# VIT_19s0177g00360 (Trafficking protein particle complex subunit) in Vitis vinifera [A5AU19]

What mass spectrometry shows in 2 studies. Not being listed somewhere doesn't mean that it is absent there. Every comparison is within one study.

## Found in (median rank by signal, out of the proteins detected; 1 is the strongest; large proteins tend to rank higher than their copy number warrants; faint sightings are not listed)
- berry mesocarp — no. 850 of 1400 (1 study)
- leaf petiole (Vitis vinifera with Grapevine red blotch virus) — no. 1700 of 4000 (1 study)
- leaf petiole — no. 1700 of 3900 (1 study)

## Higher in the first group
- post-veraison vs pre-veraison — berry mesocarp of Niagara Rosada grapevine — 2.1× (n=3)
- post-veraison vs veraison — berry mesocarp of Niagara Rosada grapevine — 1.5× (n=3)